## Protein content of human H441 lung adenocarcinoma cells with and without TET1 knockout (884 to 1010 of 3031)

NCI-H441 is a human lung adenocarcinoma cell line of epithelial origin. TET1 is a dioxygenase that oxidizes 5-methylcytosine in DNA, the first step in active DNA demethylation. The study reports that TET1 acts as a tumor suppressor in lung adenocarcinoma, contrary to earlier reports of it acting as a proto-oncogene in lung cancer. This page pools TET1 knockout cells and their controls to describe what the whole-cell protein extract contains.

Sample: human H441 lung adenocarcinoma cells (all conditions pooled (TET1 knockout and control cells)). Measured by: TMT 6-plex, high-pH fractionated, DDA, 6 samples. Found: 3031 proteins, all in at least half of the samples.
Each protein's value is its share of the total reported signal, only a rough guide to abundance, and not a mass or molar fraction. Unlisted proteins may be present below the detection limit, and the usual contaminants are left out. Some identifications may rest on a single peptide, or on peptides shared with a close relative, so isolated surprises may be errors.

rank,gene,protein_name,abundance (ppm)
884,CCT6A,T-complex protein 1 subunit zeta,130
885,SEMA4B,Semaphorin-4B,130
886,EIF4G1,Eukaryotic translation initiation factor 4 gamma 1,130
887,ARGLU1,Arginine and glutamate-rich protein 1,130
888,INF2,Inverted formin-2,130
889,SEC63,Translocation protein SEC63 homolog,130
890,SLC25A1,"Tricarboxylate transport protein, mitochondrial",130
891,SLC4A1AP,Kanadaptin,130
892,AP2A1,AP-2 complex subunit alpha-1,130
893,NCEH1,Neutral cholesterol ester hydrolase 1,130
894,DNAJC11,DnaJ homolog subfamily C member 11,130
895,PPP1R9B,Neurabin-2,130
896,ABHD11,sn-1-specific diacylglycerol lipase ABHD11,130
897,MRPL37,Large ribosomal subunit protein mL37,130
898,ACAD9,"Complex I assembly factor ACAD9, mitochondrial",130
899,MRPL19,Large ribosomal subunit protein bL19m,130
900,DHCR24,Delta(24)-sterol reductase,130
901,RAB34,Ras-related protein Rab-34,130
902,LYPLA1,Acyl-protein thioesterase 1,130
903,ATP5F1D,"ATP synthase F(1) complex subunit delta, mitochondrial",130
904,ECE1,Endothelin-converting enzyme 1,130
905,PTGES2,Prostaglandin E synthase 2,130
906,WDR43,WD repeat-containing protein 43,130
907,VPS29,Vacuolar protein sorting-associated protein 29,130
908,CCDC86,Coiled-coil domain-containing protein 86,130
909,YWHAH,14-3-3 protein eta,130
910,ALDH1B1,"Aldehyde dehydrogenase X, mitochondrial",130
911,NIPSNAP1,Protein NipSnap homolog 1,130
912,WARS1,"Tryptophan--tRNA ligase, cytoplasmic",130
913,NIBAN2,Protein Niban 2,130
914,ALDH18A1,Delta-1-pyrroline-5-carboxylate synthase,130
915,CPSF6,Cleavage and polyadenylation specificity factor subunit 6,120
916,CPSF7,Cleavage and polyadenylation specificity factor subunit 7,120
917,PMPCB,Mitochondrial-processing peptidase subunit beta,120
918,PRDX2,Peroxiredoxin-2,120
919,GNAS,Guanine nucleotide-binding protein G(s) subunit alpha isoforms XLas,120
920,LTA4H,Leukotriene A-4 hydrolase,120
921,STX7,Syntaxin-7,120
922,DNTTIP2,Deoxynucleotidyltransferase terminal-interacting protein 2,120
923,CAVIN2,Caveolae-associated protein 2,120
924,SLC25A13,"Electrogenic aspartate/glutamate antiporter SLC25A13, mitochondrial",120
925,TSFM,"Elongation factor Ts, mitochondrial",120
926,GFM1,"Elongation factor G, mitochondrial",120
927,ARPC2,Actin-related protein 2/3 complex subunit 2,120
928,NDUFS2,"NADH dehydrogenase [ubiquinone] iron-sulfur protein 2, mitochondrial",120
929,WDR75,WD repeat-containing protein 75,120
930,RPF2,Ribosome production factor 2 homolog,120
931,COX7A2,"Cytochrome c oxidase subunit 7A2, mitochondrial",120
932,SRSF11,Serine/arginine-rich splicing factor 11,120
933,H3-7,Histone H3-7,120
934,TMT1B,Thiol S-methyltransferase TMT1B,120
935,ADK,Adenosine kinase,120
936,PTMS,Parathymosin,120
937,CDC73,Parafibromin,120
938,EXOSC10,Exosome complex component 10,120
939,SEC61B,Protein transport protein Sec61 subunit beta,120
940,GDI2,Rab GDP dissociation inhibitor beta,120
941,CCAR1,Cell division cycle and apoptosis regulator protein 1,120
942,SUCLA2,"Succinate--CoA ligase [ADP-forming] subunit beta, mitochondrial",120
943,CC2D1A,Coiled-coil and C2 domain-containing protein 1A,120
944,PLOD2,"Procollagen-lysine,2-oxoglutarate 5-dioxygenase 2",120
945,PIGS,GPI-anchor transamidase component PIGS,120
946,STX3,Syntaxin-3,120
947,GADD45GIP1,Large ribosomal subunit protein mL64,120
948,SDE2,Splicing regulator SDE2,120
949,UBE2V1,Ubiquitin-conjugating enzyme E2 variant 1,120
950,ACSL1,Long-chain-fatty-acid--CoA ligase 1,120
951,PTPN1,Tyrosine-protein phosphatase non-receptor type 1,120
952,TOMM20,Mitochondrial import receptor subunit TOM20 homolog,120
953,ACSL3,Fatty acid CoA ligase Acsl3,120
954,TFG,Protein TFG,120
955,SMPDL3B,Acid sphingomyelinase-like phosphodiesterase 3b,120
956,HSD17B10,3-hydroxyacyl-CoA dehydrogenase type-2,120
957,EIF2S2,Eukaryotic translation initiation factor 2 subunit 2,120
958,PPIG,Peptidyl-prolyl cis-trans isomerase G,120
959,CACNG6,Voltage-dependent calcium channel gamma-6 subunit,120
960,MYH10,Myosin-10,120
961,FAM136A,Protein FAM136A,120
962,PRPS1,Ribose-phosphate pyrophosphokinase 1,120
963,DPP3,Dipeptidyl peptidase 3,120
964,LSM7,U6 snRNA-associated Sm-like protein LSm7,120
965,MTX2,Metaxin-2,120
966,IK,Protein Red,120
967,RANBP2,E3 SUMO-protein ligase RanBP2,110
968,COX7C,"Cytochrome c oxidase subunit 7C, mitochondrial",110
969,CAPNS1,Calpain small subunit 1,110
970,PPP1CB,Serine/threonine-protein phosphatase PP1-beta catalytic subunit,110
971,LRRFIP1,Leucine-rich repeat flightless-interacting protein 1,110
972,PRPF6,Pre-mRNA-processing factor 6,110
973,DPM1,Dolichol-phosphate mannosyltransferase subunit 1,110
974,WDR33,pre-mRNA 3' end processing protein WDR33,110
975,RRS1,Ribosome biogenesis regulatory protein homolog,110
976,DARS2,"Aspartate--tRNA ligase, mitochondrial",110
977,PSME3,Proteasome activator complex subunit 3,110
978,PRDX6,Peroxiredoxin-6,110
979,GTF3C1,General transcription factor 3C polypeptide 1,110
980,SSR4,Translocon-associated protein subunit delta,110
981,EIF1AX,"Eukaryotic translation initiation factor 1A, X-chromosomal",110
982,TIAL1,Nucleolysin TIAR,110
983,PLIN3,Perilipin-3,110
984,PRDX5,"Peroxiredoxin-5, mitochondrial",110
985,SYPL1,Synaptophysin-like protein 1,110
986,SEPTIN2,Septin-2,110
987,PDS5A,Sister chromatid cohesion protein PDS5 homolog A,110
988,PDHA1,"Pyruvate dehydrogenase E1 component subunit alpha, somatic form, mitochondrial",110
989,DCXR,L-xylulose reductase,110
990,CDK11B,Cyclin-dependent kinase 11B,110
991,CEBPZ,CCAAT/enhancer-binding protein zeta,110
992,EMB,Embigin,110
993,OCIAD1,OCIA domain-containing protein 1,110
994,ATP1B3,Sodium/potassium-transporting ATPase subunit beta-3,110
995,GCC2,GRIP and coiled-coil domain-containing protein 2,110
996,HACD2,Very-long-chain (3R)-3-hydroxyacyl-CoA dehydratase 2,110
997,WDHD1,WD repeat and HMG-box DNA-binding protein 1,110
998,UQCRFS1,"Cytochrome b-c1 complex subunit Rieske, mitochondrial",110
999,MRPL44,Large ribosomal subunit protein mL44,110
1000,ATP5ME,"ATP synthase F(0) complex subunit e, mitochondrial",110
1001,GTPBP4,GTP-binding protein 4,110
1002,MYH14,Myosin-14,110
1003,UGGT1,UDP-glucose:glycoprotein glucosyltransferase 1,110
1004,UGP2,UTP--glucose-1-phosphate uridylyltransferase,100
1005,AIP,AH receptor-interacting protein,100
1006,UQCR10,Cytochrome b-c1 complex subunit 9,100
1007,GLG1,Golgi apparatus protein 1,100
1008,UBA1,Ubiquitin-like modifier-activating enzyme 1,100
1009,DAP3,Small ribosomal subunit protein mS29,100
1010,STS,Steryl-sulfatase,100